## V-type proton ATPase subunit a (TCIRG1), Gallus gallus

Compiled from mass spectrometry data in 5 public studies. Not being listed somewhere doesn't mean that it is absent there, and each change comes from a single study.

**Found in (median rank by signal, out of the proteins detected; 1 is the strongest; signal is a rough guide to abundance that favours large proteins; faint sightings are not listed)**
  midbrain: rank 1400 of 5800 (1 study)
  liver: rank 2500 of 5300 (1 study)
  bursa of Fabricius (Gallus gallus with Reticuloendotheliosis virus): rank 3100 of 5600 (1 study)
  DT40 cells: rank 4000 of 6100 (1 study)

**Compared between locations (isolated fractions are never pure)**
  Gallus gallus embryo cells; migrasomes (collagen) vs cell body: 2.7-fold higher (n=3)
  Gallus gallus embryo cells; migrasomes (trypsin) vs cell body: 2.2-fold higher (n=2)